B3KN06 Coronin in Homo sapiens

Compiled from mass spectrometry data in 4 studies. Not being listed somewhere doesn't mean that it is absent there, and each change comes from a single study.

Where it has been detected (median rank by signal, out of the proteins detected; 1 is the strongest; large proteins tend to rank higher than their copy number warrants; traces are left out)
- coronary artery smooth muscle cells [rank 2100 of 3800 (1 study)]

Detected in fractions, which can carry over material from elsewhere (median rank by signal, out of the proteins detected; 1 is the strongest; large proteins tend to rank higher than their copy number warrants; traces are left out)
- KG-1a cells, SMA-resistant membranes [rank 530 of 2700 (1 study)]

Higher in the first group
- acinar cell carcinoma vs normal [formalin-fixed paraffin-embedded pancreas tissue from people]: 4.1-fold (n=9)
- pancreatoblastoma vs normal [formalin-fixed paraffin-embedded pancreas tissue from people]: 7-fold (n=9)
- pancreatic ductal adenocarcinoma vs normal [formalin-fixed paraffin-embedded pancreas tissue from people]: 16-fold (n=9)

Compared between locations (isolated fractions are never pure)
- fibroblasts vs embryonic stem cells [Homo sapiens]: 2.4-fold higher (n=3)